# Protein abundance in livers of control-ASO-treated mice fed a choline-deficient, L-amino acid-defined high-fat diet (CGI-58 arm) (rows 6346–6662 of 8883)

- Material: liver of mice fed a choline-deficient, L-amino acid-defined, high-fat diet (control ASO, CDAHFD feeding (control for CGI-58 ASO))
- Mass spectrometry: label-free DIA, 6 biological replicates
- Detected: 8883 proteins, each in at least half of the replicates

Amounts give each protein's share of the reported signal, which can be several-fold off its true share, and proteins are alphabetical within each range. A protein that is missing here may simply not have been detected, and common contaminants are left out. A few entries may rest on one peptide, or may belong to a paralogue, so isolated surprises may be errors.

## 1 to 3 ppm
Protein ABHD18 (Abhd18) [Q8C1A9]; BRCA1-A complex subunit Abraxas 1 (Abraxas1) [Q8BPZ8]; Actin maturation protease (Actmap) [J3QPC3]; Actin-related protein 8 (Actr8) [Q8R2S9]; Disintegrin and metalloproteinase domain-containing protein 9 (Adam9) [Q61072]; Double-stranded RNA-specific editase 1 (Adarb1) [Q91ZS8]; tRNA-specific adenosine deaminase 1 (Adat1) [Q9JHI2]; Probable inactive tRNA-specific adenosine deaminase-like protein 3 (Adat3) [Q6PAT0]; 1-acyl-sn-glycerol-3-phosphate acyltransferase alpha (Agpat1) [O35083]; Axin interactor, dorsalization-associated protein (Aida) [Q8C4Q6]; UDP-N-acetylglucosamine transferase subunit ALG13 (Alg13) [Q9D8C3]; Alkaline phosphatase, tissue-nonspecific isozyme (Alpl) [P09242]; AMP deaminase 3 (Ampd3) [O08739]; Anaphase-promoting complex subunit 5 (Anapc5) [Q8BTZ4]; Ankyrin repeat domain-containing protein 27 (Ankrd27) [Q3UMR0]; Apolipoprotein B receptor (Apobr) [Q8VBT6]; Apolipoprotein M (Apom) [Q9Z1R3]; Arfaptin-2 (Arfip2) [Q8K221]; ADP-ribosylation factor-related protein 1 (Arfrp1) [Q8BXL7]; Rho GTPase-activating protein 29 (Arhgap29) [Q8CGF1]; AT-rich interactive domain-containing protein 5B (Arid5b) [Q8BM75]; ADP-ribosylation factor-like protein 6-interacting protein 6 (Arl6ip6) [Q8BH07]; Armadillo repeat-containing protein 5 (Armc5) [Q5EBP3]; Arylsulfatase K (Arsk) [Q9D2L1]; Ecto-ADP-ribosyltransferase 3 (Art3) [Q8R2G4]; Copper-transporting ATPase 1 (Atp7a) [Q64430]; Bromodomain adjacent to zinc finger domain protein 1A (Baz1a) [O88379]; B-cell CLL/lymphoma 9-like protein (Bcl9l) [Q67FY2].
Beta,beta-carotene 15,15'-dioxygenase (Bco1) [Q9JJS6]; Bridge-like lipid transfer protein family member 2 (Bltp2) [Q5SYL3]; Bromodomain and WD repeat-containing protein 1 (Brwd1/Phip) [Q921C3]; Splicing factor Cactin (Cactin) [Q9CS00]; Calmodulin-regulated spectrin-associated protein 2 (Camsap2) [Q8C1B1]; Calpain-6 (Capn6) [O35646]; Coiled-coil domain-containing protein 126 (Ccdc126) [Q8BIS8]; Coiled-coil domain-containing protein 97 (Ccdc97) [Q9DBT3]; C-C motif chemokine 9 (Ccl9) [P51670]; Cyclin-H (Ccnh) [Q61458]; Cell surface glycoprotein CD200 receptor 1 (Cd200r1) [Q9ES57]; Programmed cell death 1 ligand 1 (Cd274) [Q9EP73]; CMRF35-like molecule 8 (Cd300a) [Q6SJQ0]; CD99 antigen-like protein 2 (Cd99l2) [Q8BIF0]; Serine/threonine-protein kinase MRCK alpha (Cdc42bpa) [Q3UU96]; Cadherin-related family member 5 (Cdhr5) [Q8VHF2]; Cyclin-dependent kinase 17 (Cdk17) [Q8K0D0]; Centrosomal protein of 170 kDa (Cep170) [Q6A065]; Chromodomain-helicase-DNA-binding protein 1-like (Chd1l) [Q9CXF7]; Acidic mammalian chitinase (Chia) [Q91XA9]; Calcium and integrin-binding protein 1 (Cib1) [Q9Z0F4]; Creatine kinase M-type (Ckm) [P07310]; C-type lectin domain family 7 member A (Clec7a) [Q6QLQ4]; Dual specificity protein kinase CLK3 (Clk3) [O35492]; Circadian locomoter output cycles protein kaput (Clock) [O08785]; CCR4-NOT transcription complex subunit 2 (Cnot2) [Q8C5L3]; Consortin (Cnst) [Q8CBC4]; Coronin-2A (Coro2a) [Q8C0P5].
Beta-crystallin B3 (Crybb3) [Q9JJU9]; Cathepsin E (Ctse) [P70269]; CTTNBP2 N-terminal-like protein (Cttnbp2nl) [Q99LJ0]; Cytochrome P450 2B19 (Cyp2b19) [O55071]; Cytochrome P450, family 2, subfamily j, polypeptide 7 (Cyp2j7) [A0A140T8U1]; Vitamin D 25-hydroxylase (Cyp2r1) [Q6VVW9]; Probable ATP-dependent RNA helicase DDX49 (Ddx49) [Q4FZF3]; Probable ATP-dependent RNA helicase DDX52 (Ddx52) [Q8K301]; ATP-dependent RNA helicase DDX55 (Ddx55) [Q6ZPL9]; DENN domain-containing protein 2B (Dennd2b) [Q924W7]; Diacylglycerol kinase zeta (Dgkz) [Q80UP3]; RNA helicase (Dhx35) [A2ACQ1]; DnaJ homolog subfamily C member 12 (Dnajc12) [Q9R022]; DnaJ homolog subfamily C member 16 (Dnajc16) [Q80TN4]; Protein DPCD (Dpcd) [Q8BPA8]; EGF-containing fibulin-like extracellular matrix protein 2 (Efemp2) [Q9WVJ9]; Engulfment and cell motility protein 2 (Elmo2) [Q8BHL5]; Elongator complex protein 6 (Elp6) [Q8BK75]; Beta-enolase (Eno3) [P21550]; Histone acetyltransferase p300 (Ep300) [B2RWS6]; Band 4.1-like protein 1 (Epb41l1) [Q9Z2H5]; Serine/threonine-protein kinase/endoribonuclease IRE1 (Ern1) [Q9EQY0]; Estrogen receptor (Esr1) [P19785]; Splicing factor ESS-2 homolog (Ess2) [O70279]; Protein phosphatase EYA3 (Eya3) [P97480]; Pseudokinase FAM20A (Fam20a) [Q8CID3]; Glycosaminoglycan xylosylkinase (Fam20b) [Q8VCS3]; Protein FAM32A (Fam32a) [Q9CR80].
F-box only protein 42 (Fbxo42) [Q6PDJ6]; F-box only protein 9 (Fbxo9) [Q8BK06]; Furin (Furin) [P23188]; Polypeptide N-acetylgalactosaminyltransferase 4 (Galnt4) [O08832]; N-acetylgalactosaminyltransferase 7 (Galnt7) [Q80VA0]; Granule associated Rac and RHOG effector 1 (Garre1) [Q8C5X1]; Growth arrest-specific protein 6 (Gas6) [Q61592]; Glucose-fructose oxidoreductase domain-containing protein 2 (Gfod2) [Q9CYH5]; G kinase-anchoring protein 1 (Gkap1) [Q9JMB0]; mRNA export factor GLE1 (Gle1) [Q8R322]; GEM-interacting protein (Gmip) [Q6PGG2]; GMP reductase 1 (Gmpr) [Q9DCZ1]; N-acetylglucosamine-1-phosphotransferase subunit gamma (Gnptg) [Q6S5C2]; Lysosomal cholesterol signaling protein (Gpr155) [A2AWR3]; General transcription factor IIH subunit 2 (Gtf2h2) [Q9JIB4]; General transcription factor IIH subunit 4 (Gtf2h4) [O70422]; GTP-binding protein 10 (Gtpbp10) [Q8K013]; GTP-binding protein 2 (Gtpbp2) [Q3UJK4]; Histocompatibility 2, M region locus 3 (H2-M3) [Q31093]; E3 ubiquitin-protein ligase HERC2 (Herc2) [Q4U2R1]; Protein HIRA (Hira) [Q61666]; BLOC-2 complex member HPS3 (Hps3) [Q91VB4]; Intraflagellar transport protein 22 homolog (Ift22) [Q9DAI2]; Insulin-like growth factor-binding protein 5 (Igfbp5) [Q07079]; Immunoglobulin heavy variable 1-82 (Ighv1-82) [A0A0B4J1J7]; Immunoglobulin heavy variable 14-2 (Ighv14-2) [A0A075B5R7]; Ig kappa chain V-V region MOPC 149 (Igkv12-44) [P01636]; Ig kappa chain V-IV region S107B (Igkv4-58) [P01680].
Interleukin-6 receptor subunit alpha (Il6ra) [P22272]; Inosine-5'-monophosphate dehydrogenase 1 (Impdh1) [P50096]; Inhibin beta C chain (Inhbc) [P55104]; Inositol polyphosphate 5-phosphatase K (Inpp5k) [Q8C5L6]; Interferon-stimulated 20 kDa exonuclease-like 2 (Isg20l2) [Q3U1G5]; Integrin alpha-7 (Itga7) [Q61738]; Integrin alpha-X (Itgax/Itgad) [Q9QXH4]; Integral membrane protein 2C (Itm2c) [Q91VK4]; KAT8 regulatory NSL complex subunit 3 (Kansl3) [A2RSY1]; Histone acetyltransferase KAT8 (Kat8) [Q9D1P2]; Lysine-specific demethylase 5C (Kdm5c) [P41230]; Dolichyl-diphosphooligosaccharide--protein glycosyltransferase subunit KCP2 (Krtcap2) [Q5RL79]; Ragulator complex protein LAMTOR2 (Lamtor2) [Q9JHS3]; LIM and cysteine-rich domains protein 1 (Lmcd1) [Q8VEE1]; Leiomodin-1 (Lmod1) [Q8BVA4]; Lysophosphatidylcholine acyltransferase 1 (Lpcat1) [Q3TFD2]; Lysophosphatidylcholine acyltransferase 2 (Lpcat2) [Q8BYI6]; Lipoprotein lipase (Lpl) [P11152]; Volume-regulated anion channel subunit LRRC8C (Lrrc8c) [Q8R502]; LysM and putative peptidoglycan-binding domain-containing protein 1 (Lysmd1/Lysmd2) [Q9D0E3]; Transcription factor MafG (Mafg) [O54790]; Mitogen-activated protein kinase kinase kinase 2 (Map3k2/Map3k3) [Q61083]; Mitogen-activated protein kinase kinase kinase kinase 4 (Map4k4) [P97820]; Myc-associated zinc finger protein (Maz) [P56671]; Nucleotidyltransferase MB21D2 (Mb21d2) [Q8C525]; Germinal-center associated nuclear protein (Mcm3ap) [Q9WUU9]; Mediator of RNA polymerase II transcription subunit 15 (Med15) [Q924H2]; Mediator of RNA polymerase II transcription subunit 30 (Med30) [Q9CQI9].
Mediator of RNA polymerase II transcription subunit 4 (Med4) [Q9CQA5]; Myocyte-specific enhancer factor 2C (Mef2c/Mef2d/Mef2a) [Q8CFN5]; Methyltransferase-like protein 22 (Mettl22) [Q8R1C6]; Lysosomal dipeptide transporter MFSD1 (Mfsd1) [Q9DC37]; Major facilitator superfamily domain-containing protein 3 (Mfsd3) [Q5U419]; Major facilitator superfamily domain-containing protein 6 (Mfsd6) [Q8CBH5]; Alpha-1,6-mannosylglycoprotein 6-beta-N-acetylglucosaminyltransferase A (Mgat5) [Q8R4G6]; E3 ubiquitin-protein ligase MGRN1 (Mgrn1/Rnf157) [Q9D074]; E3 ubiquitin-protein ligase MIB2 (Mib2) [Q8R516]; Matrix metalloproteinase-14 (Mmp14) [P53690]; Matrix metalloproteinase-19 (Mmp19) [Q9JHI0]; Neutrophil collagenase (Mmp8) [O70138]; Multimerin-1 (Mmrn1) [B2RPV6]; Phosphatidylinositol-3,5-bisphosphate 3-phosphatase MTMR14 (Mtmr14) [Q8VEL2]; Unconventional myosin-XIX (Myo19) [Q5SV80]; SOSS complex subunit B1 (Nabp2) [Q8R2Y9]; Nuclear receptor coactivator 3 (Ncoa3) [O09000]; Nuclear receptor coactivator 4 (Ncoa4) [Q5U4H9]; N-terminal EF-hand calcium-binding protein 1 (Necab1) [Q8BG18]; Transcriptional repressor NF-X1 (Nfx1) [B1AY10]; Neugrin (Ngrn) [Q99KS2]; Non-homologous end-joining factor 1 (Nhej1) [Q3KNJ2]; Nucleolar complex protein 2 homolog (Noc2l) [Q9WV70]; Nucleolar protein 10 (Nol10) [Q5RJG1]; Bile acid receptor (Nr1h4) [Q60641]; Nuclear receptor subfamily 1 group I member 3 (Nr1i3) [O35627]; 5'(3')-deoxyribonucleotidase, mitochondrial (Nt5m) [Q8VCE6]; Endonuclease III-like protein 1 (Nthl1) [O35980].
Cancer-related nucleoside-triphosphatase homolog (Ntpcr) [Q9CQA9]; Cytosolic Fe-S cluster assembly factor NUBP1 (Nubp1) [Q9R060]; Tudor-interacting repair regulator protein (Nudt16l1) [Q8VHN8]; NXPE family member 2 (Nxpe2) [Q3U095]; tRNA N6-adenosine threonylcarbamoyltransferase, mitochondrial (Osgepl1) [Q6PEB4]; Osteopetrosis-associated transmembrane protein 1 (Ostm1) [Q8BGT0]; Prolyl 3-hydroxylase 1 (P3h1) [Q3V1T4]; Phosphofurin acidic cluster sorting protein 1 (Pacs1) [Q8K212]; Platelet-activating factor acetylhydrolase IB subunit alpha1 (Pafah1b3) [Q61205]; Protein mono-ADP-ribosyltransferase PARP16 (Parp16) [Q7TMM8]; Pericentriolar material 1 protein (Pcm1) [Q9R0L6]; Platelet-derived growth factor receptor beta (Pdgfrb) [P05622]; PDZ and LIM domain protein 3 (Pdlim3) [O70209]; PDZ and LIM domain protein 4 (Pdlim4) [P70271]; PHD finger protein 6 (Phf6) [Q9D4J7]; GPI ethanolamine phosphate transferase 2 (Pigg) [D3Z3Y1]; N-acetylglucosaminyl-phosphatidylinositol de-N-acetylase (Pigl) [Q5SX19]; Phospholipase A and acyltransferase 3 (Plaat3) [Q8R3U1]; 1-phosphatidylinositol 4,5-bisphosphate phosphodiesterase delta-1 (Plcd1) [Q8R3B1]; Polyisoprenoid diphosphate/phosphate phosphohydrolase PLPP6 (Plpp6) [Q9D4F2]; Plexin-A2 (Plxna2) [P70207]; Patatin-like phospholipase domain-containing protein 2 (Pnpla2) [Q8BJ56]; DNA-directed RNA polymerase I subunit RPA2 (Polr1b) [P70700]; DNA-directed RNA polymerase subunit (Polr3a) [B2RXC6]; DNA-directed RNA polymerase, mitochondrial (Polrmt) [Q8BKF1]; Protein O-linked-mannose beta-1,2-N-acetylglucosaminyltransferase 1 (Pomgnt1) [Q91X88]; Ribonuclease P protein subunit p29 (Pop4) [Q9CR08]; Protein phosphatase 1 regulatory subunit 12B (Ppp1r12b) [Q8BG95].
Phosphatidylinositol 3,4,5-trisphosphate-dependent Rac exchanger 1 protein (Prex1) [Q69ZK0]; DNA primase large subunit (Prim2) [P33610]; cAMP-dependent protein kinase type II-beta regulatory subunit (Prkar2b) [P31324]; Protein kinase C beta type (Prkcb) [P68404]; Protein kinase C zeta type (Prkcz) [Q02956]; DNA-dependent protein kinase catalytic subunit (Prkdc) [P97313]; Prolactin receptor (Prlr) [Q08501]; Protein arginine N-methyltransferase 7 (Prmt7) [Q922X9]; Proline and serine-rich protein 2 (Proser2) [Q8C5R2]; Proline-rich protein 3 (Prr3) [Q811B5]; Mast cell protease-11 (Prss34) [Q80UR4]; Peroxiredoxin-like 2C (Prxl2c) [Q9D1A0]; L-seryl-tRNA(Sec) kinase (Pstk) [Q8BP74]; Inactive tyrosine-protein kinase 7 (Ptk7) [Q8BKG3]; Receptor-type tyrosine-protein phosphatase beta (Ptprb) [B2RU80]; Splicing factor C9orf78 homolog (Q3TQI7); UPF0488 protein C8orf33 homolog (Q3U6N9); R3H and coiled-coil domain-containing protein 1 (R3hcc1) [Q8BSI6]; Coiled-coil domain-containing protein R3HCC1L (R3hcc1l) [Q8BJM3]; R3H domain-containing protein 2 (R3hdm2) [Q80TM6]; Rab11 family-interacting protein 1 (Rab11fip1) [Q9D620]; Ras-related protein Rab-30 (Rab30) [Q923S9]; Ras-related protein Rab-6B (Rab6b) [P61294]; Ras-related protein Rab-8B (Rab8b) [P61028]; Ras-specific guanine nucleotide-releasing factor RalGPS2 (Ralgps2) [Q9ERD6]; Receptor activity-modifying protein 2 (Ramp2) [Q9WUP0]; Rap guanine nucleotide exchange factor (GEF) 6 (Rapgef6) [Q5NCJ1]; RNA-binding protein 12B-A (Rbm12b1/Rbm12b2) [Q80YR9].
Transcription factor RFX3 (Rfx3/Rfx1/Rfx2) [P48381]; Regulator of G-protein signaling 10 (Rgs10) [Q9CQE5]; E3 ubiquitin-protein ligase RNF170 (Rnf170) [Q8CBG9]; RNA-binding region-containing protein 3 (Rnpc3) [Q3UZ01]; Roundabout homolog 2 (Robo2) [Q7TPD3]; Remodeling and spacing factor 1 (Rsf1) [E9PWW9]; Retinoic acid receptor RXR-beta (Rxrb) [P28704]; Myotubularin-related protein 13 (Sbf2) [E9PXF8]; Splicing regulator SDE2 (Sde2) [Q8K1J5]; Semaphorin-4B (Sema4b) [Q62179]; Protein SERAC1 (Serac1) [Q3U213]; N-lysine methyltransferase SETD6 (Setd6) [Q9CWY3]; Histone-lysine N-methyltransferase SETD7 (Setd7) [Q8VHL1]; 14-3-3 protein sigma (Sfn) [O70456]; Splicing factor, suppressor of white-apricot homolog (Sfswap) [Q3USH5]; Beta-sarcoglycan (Sgcb) [P82349]; Small glutamine-rich tetratricopeptide repeat-containing protein beta (Sgtb) [Q8VD33]; SH3 domain-containing protein 19 (Sh3d19) [Q91X43]; SH3 domain and tetratricopeptide repeats 1 (Sh3tc1) [G3X9F6]; SH2 domain-containing adapter protein B (Shb) [Q6PD21]; SH2 domain-containing adapter protein E (She) [Q8BSD5]; NAD-dependent protein deacetylase sirtuin-1 (Sirt1) [Q923E4]; NAD-dependent protein deacetylase sirtuin-7 (Sirt7) [Q8BKJ9]; Organic cation/carnitine transporter 2 (Slc22a5) [Q9Z0E8]; Solute carrier family 25 member 32 (Slc25a32) [Q8BMG8]; Pre-mRNA-splicing factor SLU7 (Slu7) [Q8BHJ9]; Mothers against decapentaplegic homolog 4 (Smad4) [P97471]; Nonsense-mediated mRNA decay factor SMG8 (Smg8) [Q8VE18].
Spermine synthase (Sms) [P97355]; N-lysine methyltransferase SMYD2 (Smyd2) [Q8R5A0]; Sorting nexin-21 (Snx21) [Q3UR97]; Spermatogenesis-associated protein 13 (Spata13) [Q5DU57]; Microtubule nucleation factor SSNA1 (Ssna1) [Q9JJ94]; StAR-related lipid transfer protein 3 (Stard3) [Q61542]; Signal transducer and activator of transcription 5A (Stat5a) [P42230]; Serine/threonine-protein kinase 11-interacting protein (Stk11ip) [Q3TAA7]; STE20/SPS1-related proline-alanine-rich protein kinase (Stk39) [Q9Z1W9]; CST complex subunit STN1 (Stn1) [Q8K2X3]; Stonin-1 (Ston1) [Q8CDJ8]; Transcription initiation factor TFIID subunit 12 (Taf12) [Q8VE65]; Transcription initiation factor TFIID subunit 6 (Taf6) [Q62311]; Transport and Golgi organization protein 6 homolog (Tango6) [Q8C3S2]; tRNA (guanosine(18)-2'-O)-methyltransferase TARBP1 (Tarbp1) [E9Q368]; Tax1-binding protein 3 (Tax1bp3) [Q9DBG9]; TBC1 domain family member 10B (Tbc1d10b) [Q8BHL3]; TBC1 domain family member 20 (Tbc1d20) [Q9D9I4]; TBC1 domain family member 23 (Tbc1d23) [Q8K0F1]; TBC1 domain family member 8 (Tbc1d8) [Q9Z1A9]; TATA-box-binding protein (Tbp/Tbpl2) [P29037]; Tyrosyl-DNA phosphodiesterase 1 (Tdp1) [Q8BJ37]; Tyrosyl-DNA phosphodiesterase 2 (Tdp2) [Q9JJX7]; Dual specificity testis-specific protein kinase 2 (Tesk2) [Q8VCT9]; Alpha-globin transcription factor CP2 (Tfcp2) [Q9ERA0]; Tight junction-associated protein 1 (Tjap1) [Q9DCD5]; Serine/threonine-protein kinase tousled-like 1 (Tlk1/Tlk2) [Q8C0V0]; Toll-like receptor 7 (Tlr7) [P58681].
Transmembrane protein 161A (Tmem161a) [Q8VCA6]; Tropomodulin-1 (Tmod1) [P49813]; Transmembrane and ubiquitin-like domain-containing protein 1 (Tmub1) [Q9JMG3]; BTB/POZ domain-containing adapter for CUL3-mediated RhoA degradation protein 2 (Tnfaip1) [O70479]; Tumor necrosis factor alpha-induced protein 2 (Tnfaip2) [Q61333]; Tumor necrosis factor alpha-induced protein 8 (Tnfaip8) [Q921Z5]; DNA topoisomerase 2-alpha (Top2a) [Q01320]; Torsin-4A (Tor4a) [Q8BH02]; TNF receptor-associated factor 2 (Traf2) [P39429]; Tripartite motif-containing protein 26 (Trim26) [Q99PN3]; E3 ubiquitin-protein ligase TRIM41 (Trim41) [Q5NCC3]; non-specific serine/threonine protein kinase (Trp53rka) [Q5U452]; tRNA-splicing endonuclease subunit Sen15 (Tsen15) [Q8R3W5]; tRNA-splicing endonuclease subunit Sen2 (Tsen2) [Q6P7W5]; Tsukushi (Tsku) [Q8CBR6]; Tetratricopeptide repeat protein 17 (Ttc17) [E9PVB5]; Speckle targeted PIP5K1A-regulated poly(A) polymerase (Tut1) [Q8R3F9]; Thymidylate synthase (Tyms) [P07607]; Ubiquitin-associated and SH3 domain-containing protein B (Ubash3b) [Q8BGG7]; Ubiquitin-protein ligase E3B (Ube3b) [Q9ES34]; E3 ubiquitin-protein ligase UHRF2 (Uhrf2) [Q7TMI3]; Uracil-DNA glycosylase (Ung) [P97931]; Ubiquitin carboxyl-terminal hydrolase 2 (Usp2) [O88623]; Ubiquitin carboxyl-terminal hydrolase 30 (Usp30) [Q3UN04]; Vang-like protein 1 (Vangl1) [Q80Z96]; Vasorin (Vasn) [Q9CZT5]; Vezatin (Vezt) [Q3ZK22]; Vacuolar ATPase assembly protein VMA12 (Vma12) [Q5SYH2].
WD repeat-containing protein 41 (Wdr41) [Q3UDP0]; tRNA (34-2'-O)-methyltransferase regulator WDR6 (Wdr6) [Q99ME2]; Protein WWC2 (Wwc2) [Q6NXJ0]; Exportin-6 (Xpo6) [Q924Z6]; Xylosyltransferase 2 (Xylt2) [Q9EPL0]; YEATS domain-containing protein 4 (Yeats4) [Q9CR11]; Transcriptional regulator Kaiso (Zbtb33) [Q8BN78]; Zinc finger and BTB domain-containing protein 7B (Zbtb7b) [Q64321]; Zinc finger protein 219 (Znf219) [Q6IQX8].